**tRNA threonylcarbamoyladenosine biosynthesis protein TsaE (tsaE) in Escherichia coli [P0AF67]**

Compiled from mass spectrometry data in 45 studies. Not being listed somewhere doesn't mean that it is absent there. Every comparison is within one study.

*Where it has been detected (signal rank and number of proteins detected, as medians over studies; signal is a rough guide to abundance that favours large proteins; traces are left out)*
• cultured cells (Escherichia coli with Escherichia phage hildybeyeler) — no. 980 of 2400 (1 study)
• cultured cells — no. 1000 of 1900 (39 studies, middle half 880 to 1100)
• cultured cells (Escherichia coli with Escherichia virus T7) — no. 1300 of 2700 (1 study)
• biofilm — no. 1300 of 2100 (2 studies, 940 to 1600)

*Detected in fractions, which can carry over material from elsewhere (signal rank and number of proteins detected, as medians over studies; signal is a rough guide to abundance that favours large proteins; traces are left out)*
• cultured cells, insoluble fraction — no. 580 of 2200 (1 study)

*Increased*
• 90 min outgrowth vs stationary phase (0 min), in Escherichia coli K-12 cells growing in LB: 1.8x (n=2)
• Resc4 expression vs natural metC expression, in soluble fraction of E. coli delta metC cells grown in minimal medium to stationary phase: 1.6x (n=3)

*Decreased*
• periplasmic hGH production (PhoA signal peptide) vs empty vector, in Escherichia coli W3110 Δrha cells carrying a rhamnose-inducible expression vector, grown in LB: 4.6x (n=3)